**Brain mitochondrial carrier protein 1 (Slc25a14), Mus musculus**

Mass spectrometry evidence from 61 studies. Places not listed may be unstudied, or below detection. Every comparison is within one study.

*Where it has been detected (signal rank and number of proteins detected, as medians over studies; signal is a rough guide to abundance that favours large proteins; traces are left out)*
• mini-oocytes	#660 of 6000 (1 study)
• full-grown oocytes	#1200 of 4200 (1 study)
• cytotoxic T cells	#2000 of 6800 (2 studies, 1800 to 2100)
• forebrain excitatory neurons	#1800 of 4700 (1 study)
• oocytes	#1700 of 3700 (3 studies, 1500 to 2800)
• oocytes and preimplantation embryos	#1400 of 2600 (1 study)
• MII oocytes	#2900 of 5200 (3 studies, 1600 to 3000)
• late 2-cell embryo	#3000 of 5200 (2 studies, 2600 to 3300)
• dorsal root ganglion	#3800 of 7900 (3 studies, 3200 to 5200)
• pancreatic islets	#4000 of 8500 (2 studies, 3700 to 4300)
• hypothalamus	#3600 of 6700 (2 studies, 2900 to 4300)
• retina	#3700 of 6700 (4 studies, 2000 to 4300)
• cerebral cortex	#3800 of 7200 (3 studies, 3700 to 4100)
• striatum	#4200 of 7800 (3 studies, 3800 to 4400)
• hippocampus	#3800 of 6400 (10 studies, middle half 3200 to 4300)
• cortex	#4000 of 6700 (1 study)
• prefrontal cortex	#3900 of 6200 (1 study)
• spinal cord stem cell cultures	#4500 of 7700 (1 study)
• brain	#4400 of 6900 (11 studies, middle half 3400 to 4800)
• cortical neurons	#4600 of 6900 (1 study)
• thalamus	#5300 of 8800 (1 study)
• primary neurons	#5500 of 9200 (1 study)
• hepatoma cells	#5900 of 8600 (1 study)

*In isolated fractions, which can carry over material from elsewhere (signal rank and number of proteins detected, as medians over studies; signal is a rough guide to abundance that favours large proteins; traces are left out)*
• prefrontal cortex, synaptic membranes	#320 of 3100 (1 study)
• cerebellum, synaptic membranes	#400 of 3000 (1 study)
• hippocampus, synaptic membranes	#460 of 2900 (1 study)
• striatum, synaptic membranes	#770 of 3000 (1 study)

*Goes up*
• 4F mini-oocytes (day 21) vs in vivo fully grown oocytes — oocyte-like cells (mini-oocytes) induced in culture from mouse embryonic stem cells vs fully grown oocytes collected from ovaries of mice — 2.2× (n=3)
• 8F mini-oocytes (day 21) vs in vivo fully grown oocytes — oocyte-like cells (mini-oocytes) induced in culture from mouse embryonic stem cells vs fully grown oocytes collected from ovaries of mice — 1.9× (n=3)
• zygotene vs leptotene spermatocytes — sorted male germ cells from mouse testis — 1.6× (n=3)

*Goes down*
• lysolecithin lesion at 14 dpi vs no injection — corpus callosum of mice — quantified only in 0 dpi control (n=5)
• Ndufs4 knockout vs non-targeting control — allograft tumors of mouse melanoma cells grown in C57BL/6 mice — 1.5× (n=4)
• Tmed6 knockdown vs control — mouse MIN6 pancreatic beta-cells — 1.6× (n=4)
• postnatal day 15 vs day 10 — oocytes isolated from mouse ovaries — 1.6× (n=6)

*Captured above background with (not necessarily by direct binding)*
• APEX2-CDK3 proximity labeling vs control AAV — biotin-phenol proximity-labeled streptavidin pull-downs from AAV-infected primary mouse cortical neurons — quantified only in APEX2-CDK3 (n=3)

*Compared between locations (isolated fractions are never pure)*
• MoVes vs small EVs — extracellular vesicles from mouse 4T1 breast cancer cells — quantified only in MoVes (n=3)
• liver vs brain — Mus musculus — 1.8× lower (n=2)